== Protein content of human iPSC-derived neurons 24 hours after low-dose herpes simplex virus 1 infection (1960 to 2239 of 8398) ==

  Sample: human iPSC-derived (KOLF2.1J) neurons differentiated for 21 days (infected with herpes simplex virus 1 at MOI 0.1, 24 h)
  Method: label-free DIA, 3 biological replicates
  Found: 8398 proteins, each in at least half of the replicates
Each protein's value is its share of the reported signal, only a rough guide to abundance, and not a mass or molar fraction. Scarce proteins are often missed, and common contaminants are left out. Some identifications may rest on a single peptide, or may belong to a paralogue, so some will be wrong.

GYS1 (Glycogen [starch] synthase, muscle) [P13807]: 54 ppm; MRPL1 (Large ribosomal subunit protein uL1m) [Q9BYD6]: 54 ppm; RUSF1 (RUS family member 1) [Q96GQ5]: 53 ppm; VIPAS39 (Spermatogenesis-defective protein 39 homolog) [Q9H9C1]: 53 ppm; TMX3 (Protein disulfide-isomerase TMX3) [Q96JJ7]: 53 ppm; VPS36 (Vacuolar protein-sorting-associated protein 36) [Q86VN1]: 53 ppm; GNS (N-acetylglucosamine-6-sulfatase) [P15586]: 53 ppm; NDUFAF4 (NADH dehydrogenase [ubiquinone] 1 alpha subcomplex assembly factor 4) [Q9P032]: 53 ppm; PRKCB (Protein kinase C beta type) [P05771]: 53 ppm; NEC2 (Nuclear egress protein 2) [P10218] from Human herpesvirus 1: 53 ppm; SEC13 (Protein SEC13 homolog) [P55735]: 53 ppm; TPD52 (Tumor protein D52) [P55327]: 53 ppm; HMOX2 (Heme oxygenase 2) [P30519]: 53 ppm; GNA11 (Guanine nucleotide-binding protein subunit alpha-11) [P29992]: 53 ppm; MRPS5 (Small ribosomal subunit protein uS5m) [P82675]: 53 ppm; CNTN2 (Contactin-2) [Q02246]: 53 ppm; ACO1 (Cytoplasmic aconitate hydratase) [P21399]: 53 ppm; LASP1 (LIM and SH3 domain protein 1) [Q14847]: 53 ppm; ARG2 (Arginase-2, mitochondrial) [P78540]: 53 ppm; PRKCD (Protein kinase C delta type) [Q05655]: 53 ppm; AUH (Methylglutaconyl-CoA hydratase, mitochondrial) [Q13825]: 53 ppm; EMC7 (Endoplasmic reticulum membrane protein complex subunit 7) [Q9NPA0]: 53 ppm; CPD (Carboxypeptidase D) [O75976]: 53 ppm; TBCE (Tubulin-specific chaperone E) [Q15813]: 53 ppm; RRP12 (RRP12-like protein) [Q5JTH9]: 53 ppm; GIT1 (ARF GTPase-activating protein GIT1) [Q9Y2X7]: 53 ppm; TNPO3 (Transportin-3) [Q9Y5L0]: 53 ppm; MRPS16 (Small ribosomal subunit protein bS16m) [Q9Y3D3]: 53 ppm.
GHITM (Growth hormone-inducible transmembrane protein) [Q9H3K2]: 52 ppm; ACYP2 (Acylphosphatase-2) [P14621]: 52 ppm; SKP1 (S-phase kinase-associated protein 1) [P63208]: 52 ppm; MADD (MAP kinase-activating death domain protein) [Q8WXG6]: 52 ppm; MTMR2 (Phosphatidylinositol-3,5-bisphosphate 3-phosphatase MTMR2) [Q13614]: 52 ppm; ALG1 (Chitobiosyldiphosphodolichol beta-mannosyltransferase) [Q9BT22]: 52 ppm; SLC27A4 (Long-chain fatty acid transport protein 4) [Q6P1M0]: 52 ppm; BCL7B/BCL7C/BCL7A (B-cell CLL/lymphoma 7 protein family member B) [Q9BQE9]: 52 ppm; LIG3 (DNA ligase 3) [P49916]: 52 ppm; IER3IP1 (Immediate early response 3-interacting protein 1) [Q9Y5U9]: 52 ppm; PREB (Guanine nucleotide-exchange factor SEC12) [Q9HCU5]: 52 ppm; USP22 (Ubiquitin carboxyl-terminal hydrolase 22) [Q9UPT9]: 52 ppm; FXR2 (RNA-binding protein FXR2) [P51116]: 52 ppm; SYT5 (Synaptotagmin-5) [O00445]: 52 ppm; SMAD1/SMAD9 (Mothers against decapentaplegic homolog 1) [Q15797]: 52 ppm; NDRG3 (Protein NDRG3) [Q9UGV2]: 52 ppm; MAT2B (Methionine adenosyltransferase 2 subunit beta) [Q9NZL9]: 52 ppm; FIBP (Acidic fibroblast growth factor intracellular-binding protein) [O43427]: 52 ppm; NDUFA8 (NADH dehydrogenase [ubiquinone] 1 alpha subcomplex subunit 8) [P51970]: 52 ppm; SF3A3 (Splicing factor 3A subunit 3) [Q12874]: 52 ppm; NCK2 (Cytoplasmic protein NCK2) [O43639]: 52 ppm; CUL1 (Cullin-1) [Q13616]: 52 ppm; SEC24B (Protein transport protein Sec24B) [O95487]: 52 ppm; CHID1 (Chitinase domain-containing protein 1) [Q9BWS9]: 52 ppm; PHF14 (PHD finger protein 14) [O94880]: 52 ppm; PLGRKT (Plasminogen receptor (KT)) [Q9HBL7]: 52 ppm; HCFC1 (Host cell factor 1) [P51610]: 52 ppm; CBL (E3 ubiquitin-protein ligase CBL) [P22681]: 52 ppm.
GMPPA (Mannose-1-phosphate guanylyltransferase regulatory subunit alpha) [Q96IJ6]: 52 ppm; MYDGF (Myeloid-derived growth factor) [Q969H8]: 52 ppm; RELCH (RAB11-binding protein RELCH) [Q9P260]: 52 ppm; DAP3 (Small ribosomal subunit protein mS29) [P51398]: 52 ppm; VPS11 (Vacuolar protein sorting-associated protein 11 homolog) [Q9H270]: 52 ppm; PTDSS1 (Phosphatidylserine synthase 1) [P48651]: 52 ppm; MRPS2 (Small ribosomal subunit protein uS2m) [Q9Y399]: 51 ppm; PRKCA (Protein kinase C alpha type) [P17252]: 51 ppm; NSFL1C (NSFL1 cofactor p47) [Q9UNZ2]: 51 ppm; MRPS23 (Small ribosomal subunit protein mS23) [Q9Y3D9]: 51 ppm; FKBP1A (Peptidyl-prolyl cis-trans isomerase FKBP1A) [P62942]: 51 ppm; FKBP8 (Peptidyl-prolyl cis-trans isomerase FKBP8) [Q14318]: 51 ppm; CSNK1E (Casein kinase I isoform epsilon) [P49674]: 51 ppm; GLG1 (Golgi apparatus protein 1) [Q92896]: 51 ppm; PSPH (Phosphoserine phosphatase) [P78330]: 51 ppm; AGL (Glycogen debranching enzyme) [P35573]: 51 ppm; TMEM132A (Transmembrane protein 132A) [Q24JP5]: 51 ppm; DCTN6 (Dynactin subunit 6) [O00399]: 51 ppm; PPIG (Peptidyl-prolyl cis-trans isomerase G) [Q13427]: 51 ppm; FNTA (Protein farnesyltransferase/geranylgeranyltransferase type-1 subunit alpha) [P49354]: 51 ppm; EI24 (Etoposide-induced protein 2.4 homolog) [O14681]: 51 ppm; CHMP2A (Charged multivesicular body protein 2a) [O43633]: 51 ppm; C11orf68 (UPF0696 protein C11orf68) [Q9H3H3]: 51 ppm; TPPP3 (Tubulin polymerization-promoting protein family member 3) [Q9BW30]: 51 ppm; EML1 (Echinoderm microtubule-associated protein-like 1) [O00423]: 51 ppm; SLC22A17 (Solute carrier family 22 member 17) [Q8WUG5]: 51 ppm; SRGAP3 (SLIT-ROBO Rho GTPase-activating protein 3) [O43295]: 51 ppm; ACSS2 (Acetyl-coenzyme A synthetase, cytoplasmic) [Q9NR19]: 51 ppm.
ABCF1 (ATP-binding cassette sub-family F member 1) [Q8NE71]: 51 ppm; PPP2R2D (Serine/threonine-protein phosphatase 2A 55 kDa regulatory subunit B delta isoform) [Q66LE6]: 51 ppm; TMED5 (Transmembrane emp24 domain-containing protein 5) [Q9Y3A6]: 51 ppm; KIFAP3/UFL1 (Kinesin-associated protein 3) [Q92845]: 51 ppm; ARHGAP22 (Rho GTPase-activating protein 22) [Q7Z5H3]: 51 ppm; PRKAG2/PRKAG1 (5'-AMP-activated protein kinase subunit gamma-2) [Q9UGJ0]: 51 ppm; NUDT5 (ADP-sugar pyrophosphatase) [Q9UKK9]: 51 ppm; TRIM46 (Tripartite motif-containing protein 46) [Q7Z4K8]: 50 ppm; CHMP4C/CHMP4B (Charged multivesicular body protein 4c) [Q96CF2]: 50 ppm; BAZ1B (Tyrosine-protein kinase BAZ1B) [Q9UIG0]: 50 ppm; BCLAF1 (Bcl-2-associated transcription factor 1) [Q9NYF8]: 50 ppm; ANKMY2 (Ankyrin repeat and MYND domain-containing protein 2) [Q8IV38]: 50 ppm; MRPL13 (Large ribosomal subunit protein uL13m) [Q9BYD1]: 50 ppm; MAPK8IP3 (C-Jun-amino-terminal kinase-interacting protein 3) [Q9UPT6]: 50 ppm; NRDC (Nardilysin) [O43847]: 50 ppm; PPP6R3 (Serine/threonine-protein phosphatase 6 regulatory subunit 3) [Q5H9R7]: 50 ppm; AKAP12 (A-kinase anchor protein 12) [Q02952]: 50 ppm; LSM6 (U6 snRNA-associated Sm-like protein LSm6) [P62312]: 50 ppm; PCYT2 (Ethanolamine-phosphate cytidylyltransferase) [Q99447]: 50 ppm; SMYD3 (Histone-lysine N-methyltransferase SMYD3) [Q9H7B4]: 50 ppm; TRAPPC1 (Trafficking protein particle complex subunit 1) [Q9Y5R8]: 50 ppm; DDX42 (ATP-dependent RNA helicase DDX42) [Q86XP3]: 50 ppm; HMGA2 (High mobility group protein HMGI-C) [P52926]: 50 ppm; ATP13A1 (Endoplasmic reticulum transmembrane helix translocase) [Q9HD20]: 50 ppm; DRG1 (Developmentally-regulated GTP-binding protein 1) [Q9Y295]: 50 ppm; CDS2 (Phosphatidate cytidylyltransferase 2) [O95674]: 50 ppm; AGAP3 (Arf-GAP with GTPase, ANK repeat and PH domain-containing protein 3) [Q96P47]: 50 ppm; ELMO2 (Engulfment and cell motility protein 2) [Q96JJ3]: 50 ppm.
STRN3 (Striatin-3) [Q13033]: 50 ppm; METAP1 (Methionine aminopeptidase 1) [P53582]: 49 ppm; MRPS33 (Small ribosomal subunit protein mS33) [Q9Y291]: 49 ppm; AKT1 (RAC-alpha serine/threonine-protein kinase) [P31749]: 49 ppm; MSI2 (RNA-binding protein Musashi homolog 2) [Q96DH6]: 49 ppm; MRPL37 (Large ribosomal subunit protein mL37) [Q9BZE1]: 49 ppm; NUMA1 (Nuclear mitotic apparatus protein 1) [Q14980]: 49 ppm; MRPL15 (Large ribosomal subunit protein uL15m) [Q9P015]: 49 ppm; XPR1 (Solute carrier family 53 member 1) [Q9UBH6]: 49 ppm; MRPS27 (Small ribosomal subunit protein mS27) [Q92552]: 49 ppm; NDUFS8 (NADH dehydrogenase [ubiquinone] iron-sulfur protein 8, mitochondrial) [O00217]: 49 ppm; SF3A1 (Splicing factor 3A subunit 1) [Q15459]: 49 ppm; VANGL2 (Vang-like protein 2) [Q9ULK5]: 49 ppm; VPS16 (Vacuolar protein sorting-associated protein 16 homolog) [Q9H269]: 49 ppm; SRRM2 (Serine/arginine repetitive matrix protein 2) [Q9UQ35]: 49 ppm; APP (Amyloid-beta precursor protein) [P05067]: 49 ppm; GLMN (Glomulin) [Q92990]: 49 ppm; CADM2 (Cell adhesion molecule 2) [Q8N3J6]: 49 ppm; NDUFB9 (NADH dehydrogenase [ubiquinone] 1 beta subcomplex subunit 9) [Q9Y6M9]: 49 ppm; VPS4B (Vacuolar protein sorting-associated protein 4B) [O75351]: 49 ppm; BTBD17 (BTB/POZ domain-containing protein 17) [A6NE02]: 49 ppm; U2SURP (U2 snRNP-associated SURP motif-containing protein) [O15042]: 49 ppm; CNN2 (Calponin-2) [Q99439]: 49 ppm; PGM3 (Phosphoacetylglucosamine mutase) [O95394]: 49 ppm; KTN1 (Kinectin) [Q86UP2]: 49 ppm; OSBPL11 (Oxysterol-binding protein-related protein 11) [Q9BXB4]: 49 ppm; ROBO2 (Roundabout homolog 2) [Q9HCK4]: 49 ppm; PLXNA2 (Plexin-A2) [O75051]: 49 ppm.
PGAP1 (GPI inositol-deacylase) [Q75T13]: 49 ppm; SLC5A6 (Sodium-dependent multivitamin transporter) [Q9Y289]: 49 ppm; ERI3 (ERI1 exoribonuclease 3) [O43414]: 49 ppm; MRPL44 (Large ribosomal subunit protein mL44) [Q9H9J2]: 49 ppm; PLAA (Phospholipase A-2-activating protein) [Q9Y263]: 49 ppm; ITFG1 (T-cell immunomodulatory protein) [Q8TB96]: 49 ppm; TCP11L1 (T-complex protein 11-like protein 1) [Q9NUJ3]: 48 ppm; AGFG1 (Arf-GAP domain and FG repeat-containing protein 1) [P52594]: 48 ppm; THOC2 (THO complex subunit 2) [Q8NI27]: 48 ppm; CLCN3 (H(+)/Cl(-) exchange transporter 3) [P51790]: 48 ppm; MAPK10 (Mitogen-activated protein kinase 10) [P53779]: 48 ppm; INPP1 (Inositol polyphosphate 1-phosphatase) [P49441]: 48 ppm; AK4 (Adenylate kinase 4, mitochondrial) [P27144]: 48 ppm; SCARB2 (Lysosome membrane protein 2) [Q14108]: 48 ppm; SACS (Sacsin) [Q9NZJ4]: 48 ppm; HMGN2/HMGN4 (Non-histone chromosomal protein HMG-17) [P05204]: 48 ppm; SLC7A1 (High affinity cationic amino acid transporter 1) [P30825]: 48 ppm; KIAA0930 (Uncharacterized protein KIAA0930) [Q6ICG6]: 48 ppm; PHF24 (PHD finger protein 24) [Q9UPV7]: 48 ppm; TMLHE (Trimethyllysine dioxygenase, mitochondrial) [Q9NVH6]: 48 ppm; RPF2 (Ribosome production factor 2 homolog) [Q9H7B2]: 48 ppm; C2CD5 (C2 domain-containing protein 5) [Q86YS7]: 48 ppm; CDK11B/CDK11A (Cyclin-dependent kinase 11B) [P21127]: 48 ppm; ATXN2L (Ataxin-2-like protein) [Q8WWM7]: 48 ppm; MCM4 (DNA replication licensing factor MCM4) [P33991]: 48 ppm; ADD3 (Gamma-adducin) [Q9UEY8]: 48 ppm; ARID3B (AT-rich interactive domain-containing protein 3B) [Q8IVW6]: 48 ppm; MGST1 (Microsomal glutathione S-transferase 1) [P10620]: 48 ppm.
MCM2 (DNA replication licensing factor MCM2) [P49736]: 48 ppm; MVB12B (Multivesicular body subunit 12B) [Q9H7P6]: 48 ppm; WASHC5 (WASH complex subunit 5) [Q12768]: 48 ppm; LSM2 (U6 snRNA-associated Sm-like protein LSm2) [Q9Y333]: 48 ppm; CAMKK2 (Calcium/calmodulin-dependent protein kinase kinase 2) [Q96RR4]: 48 ppm; SAMHD1 (Deoxynucleoside triphosphate triphosphohydrolase SAMHD1) [Q9Y3Z3]: 48 ppm; PRKAR1A (cAMP-dependent protein kinase type I-alpha regulatory subunit) [P10644]: 48 ppm; MRPL38 (Large ribosomal subunit protein mL38) [Q96DV4]: 48 ppm; gD (Envelope glycoprotein D) [Q05059] from Human herpesvirus 1: 48 ppm; MOB4 (MOB-like protein phocein) [Q9Y3A3]: 48 ppm; MRPL22 (Large ribosomal subunit protein uL22m) [Q9NWU5]: 48 ppm; NCALD (Neurocalcin-delta) [P61601]: 48 ppm; SHPRH (E3 ubiquitin-protein ligase SHPRH) [Q149N8]: 48 ppm; PIGK (GPI-anchor transamidase) [Q92643]: 47 ppm; GGA1 (ADP-ribosylation factor-binding protein GGA1) [Q9UJY5]: 47 ppm; STK24/STK26 (Serine/threonine-protein kinase 24) [Q9Y6E0]: 47 ppm; PC (Pyruvate carboxylase, mitochondrial) [P11498]: 47 ppm; CIAO1 (Probable cytosolic iron-sulfur protein assembly protein CIAO1) [O76071]: 47 ppm; PGM1 (Phosphoglucomutase-1) [P36871]: 47 ppm; DCAKD (Dephospho-CoA kinase domain-containing protein) [Q8WVC6]: 47 ppm; PSME3 (Proteasome activator complex subunit 3) [P61289]: 47 ppm; ROBO1 (Roundabout homolog 1) [Q9Y6N7]: 47 ppm; MRPS10 (Small ribosomal subunit protein uS10m) [P82664]: 47 ppm; WASHC4 (WASH complex subunit 4) [Q2M389]: 47 ppm; RAB9A/RAB9B (Ras-related protein Rab-9A) [P51151]: 47 ppm; SLC7A6 (Y+L amino acid transporter 2) [Q92536]: 47 ppm; JUP (Junction plakoglobin) [P14923]: 47 ppm; AGTPBP1 (Cytosolic carboxypeptidase 1) [Q9UPW5]: 47 ppm.
MAPK15 (Mitogen-activated protein kinase 15) [Q8TD08]: 47 ppm; GNAI3 (Guanine nucleotide-binding protein G(i) subunit alpha-3) [P08754]: 47 ppm; EXOC6B (Exocyst complex component 6B) [Q9Y2D4]: 47 ppm; CCAR1 (Cell division cycle and apoptosis regulator protein 1) [Q8IX12]: 47 ppm; MRPS34 (Small ribosomal subunit protein mS34) [P82930]: 47 ppm; MAST1 (Microtubule-associated serine/threonine-protein kinase 1) [Q9Y2H9]: 47 ppm; ABLIM1 (Actin-binding LIM protein 1) [O14639]: 47 ppm; NXF1 (Nuclear RNA export factor 1) [Q9UBU9]: 47 ppm; SBF1 (Myotubularin-related protein 5) [O95248]: 47 ppm; SPIN1 (Spindlin-1) [Q9Y657]: 47 ppm; HSD17B7 (3-keto-steroid reductase/17-beta-hydroxysteroid dehydrogenase 7) [P56937]: 46 ppm; NUMBL (Numb-like protein) [Q9Y6R0]: 46 ppm; NDUFAF3 (NADH dehydrogenase [ubiquinone] 1 alpha subcomplex assembly factor 3) [Q9BU61]: 46 ppm; MRPL45 (Large ribosomal subunit protein mL45) [Q9BRJ2]: 46 ppm; RP2 (Protein XRP2) [O75695]: 46 ppm; C11orf54 (Ester hydrolase C11orf54) [Q9H0W9]: 46 ppm; CDC5L (Cell division cycle 5-like protein) [Q99459]: 46 ppm; NME3 (Nucleoside diphosphate kinase 3) [Q13232]: 46 ppm; SNX9 (Sorting nexin-9) [Q9Y5X1]: 46 ppm; EIF2A (Eukaryotic translation initiation factor 2A) [Q9BY44]: 46 ppm; UQCRQ (Cytochrome b-c1 complex subunit 8) [O14949]: 46 ppm; ATP8A2 (Phospholipid-transporting ATPase IB) [Q9NTI2]: 46 ppm; UL54 (mRNA export factor) [P10238] from Human herpesvirus 1: 46 ppm; APOO (MICOS complex subunit MIC26) [Q9BUR5]: 46 ppm; SLC30A9 (Proton-coupled zinc antiporter SLC30A9, mitochondrial) [Q6PML9]: 46 ppm; SNX27 (Sorting nexin-27) [Q96L92]: 46 ppm; CAPN5 (Calpain-5) [O15484]: 46 ppm; SLC1A2 (Excitatory amino acid transporter 2) [P43004]: 46 ppm.
TNKS1BP1 (182 kDa tankyrase-1-binding protein) [Q9C0C2]: 46 ppm; MBLAC2 (Acyl-coenzyme A thioesterase MBLAC2) [Q68D91]: 46 ppm; SMCHD1 (Structural maintenance of chromosomes flexible hinge domain-containing protein 1) [A6NHR9]: 46 ppm; BCKDHB (2-oxoisovalerate dehydrogenase subunit beta, mitochondrial) [P21953]: 46 ppm; DCLK2 (Serine/threonine-protein kinase DCLK2) [Q8N568]: 46 ppm; M (Matrix protein 1) [P03485] from Influenza A virus: 46 ppm; HSPBP1 (Hsp70-binding protein 1) [Q9NZL4]: 46 ppm; HINT2 (Adenosine 5'-monophosphoramidase HINT2) [Q9BX68]: 46 ppm; REPS1 (RalBP1-associated Eps domain-containing protein 1) [Q96D71]: 46 ppm; EHD4/EHD3 (EH domain-containing protein 4) [Q9H223]: 46 ppm; BYSL (Bystin) [Q13895]: 46 ppm; MTAP (S-methyl-5'-thioadenosine phosphorylase) [Q13126]: 46 ppm; MFSD10 (Major facilitator superfamily domain-containing protein 10) [Q14728]: 46 ppm; ZC3H15 (Zinc finger CCCH domain-containing protein 15) [Q8WU90]: 46 ppm; CELF4 (CUGBP Elav-like family member 4) [Q9BZC1]: 46 ppm; ADRM1 (Proteasomal ubiquitin receptor ADRM1) [Q16186]: 46 ppm; SPAST (Spastin) [Q9UBP0]: 46 ppm; TBC1D13 (TBC1 domain family member 13) [Q9NVG8]: 46 ppm; TLN2 (Talin-2) [Q9Y4G6]: 46 ppm; CMIP (C-Maf-inducing protein) [Q8IY22]: 46 ppm; EIF3J (Eukaryotic translation initiation factor 3 subunit J) [O75822]: 46 ppm; PIP4P2 (Type 2 phosphatidylinositol 4,5-bisphosphate 4-phosphatase) [Q8N4L2]: 46 ppm; TRNT1 (CCA tRNA nucleotidyltransferase 1, mitochondrial) [Q96Q11]: 46 ppm; HTATSF1 (17S U2 SnRNP complex component HTATSF1) [O43719]: 46 ppm; MRPL4 (Large ribosomal subunit protein uL4m) [Q9BYD3]: 45 ppm; PICALM (Phosphatidylinositol-binding clathrin assembly protein) [Q13492]: 45 ppm; DDI2 (Protein DDI1 homolog 2) [Q5TDH0]: 45 ppm; TBCC (Tubulin-specific chaperone C) [Q15814]: 45 ppm.
DTX3 (Probable E3 ubiquitin-protein ligase DTX3) [Q8N9I9]: 45 ppm; RMC1 (Regulator of MON1-CCZ1 complex) [Q96DM3]: 45 ppm; RPA3 (Replication protein A 14 kDa subunit) [P35244]: 45 ppm; PPCS (Phosphopantothenate--cysteine ligase) [Q9HAB8]: 45 ppm; USP15 (Ubiquitin carboxyl-terminal hydrolase 15) [Q9Y4E8]: 45 ppm; VPS13C (Intermembrane lipid transfer protein VPS13C) [Q709C8]: 45 ppm; SCD5 (Stearoyl-CoA desaturase 5) [Q86SK9]: 45 ppm; MRTO4 (mRNA turnover protein 4 homolog) [Q9UKD2]: 45 ppm; PRPF38B (Pre-mRNA-splicing factor 38B) [Q5VTL8]: 45 ppm; MTMR1 (Phosphatidylinositol-3-phosphate phosphatase MTMR1) [Q13613]: 45 ppm; SRPRB (Signal recognition particle receptor subunit beta) [Q9Y5M8]: 45 ppm; PIP5K1C (Phosphatidylinositol 4-phosphate 5-kinase type-1 gamma) [O60331]: 45 ppm; SGIP1 (SH3-containing GRB2-like protein 3-interacting protein 1) [Q9BQI5]: 45 ppm; AK2 (Adenylate kinase 2, mitochondrial) [P54819]: 45 ppm; UL49 (Tegument protein VP22) [P10233] from Human herpesvirus 1: 45 ppm; HLA-G (HLA class I histocompatibility antigen, alpha chain G) [P17693]: 45 ppm; STX12 (Syntaxin-12) [Q86Y82]: 45 ppm; GFPT1 (Glutamine--fructose-6-phosphate aminotransferase [isomerizing] 1) [Q06210]: 45 ppm; NRXN1 (Neurexin-1) [Q9ULB1]: 45 ppm; EXOSC4 (Exosome complex component RRP41) [Q9NPD3]: 45 ppm; ARRB2 (Beta-arrestin-2) [P32121]: 45 ppm; RAB39B (Ras-related protein Rab-39B) [Q96DA2]: 45 ppm; RAP2B (Ras-related protein Rap-2b) [P61225]: 45 ppm; EFL1 (Elongation factor-like GTPase 1) [Q7Z2Z2]: 45 ppm; ARMC6 (Armadillo repeat-containing protein 6) [Q6NXE6]: 45 ppm; PPP1R9B (Neurabin-2) [Q96SB3]: 45 ppm; MAPK12 (Mitogen-activated protein kinase 12) [P53778]: 45 ppm; NRM (Nurim) [Q8IXM6]: 45 ppm.